# Gluconacetobacter diazotrophicus GDI3113 – Uncharacterized protein [A9HSC1]

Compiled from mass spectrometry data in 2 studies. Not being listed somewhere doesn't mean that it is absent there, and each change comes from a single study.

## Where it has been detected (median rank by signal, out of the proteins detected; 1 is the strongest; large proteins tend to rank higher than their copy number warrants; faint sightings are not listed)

- cultured cells — rank 340 of 690 (1 study)

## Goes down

- 2.5 mM CoCl2 vs untreated, in Gluconacetobacter diazotrophicus PAL5 cells grown to exponential phase: 1.7× (n=3)
- 3.5 mM zinc chloride (12 h) vs untreated, in Gluconacetobacter diazotrophicus PAL5 cell cultures: quantified only in control (n=3)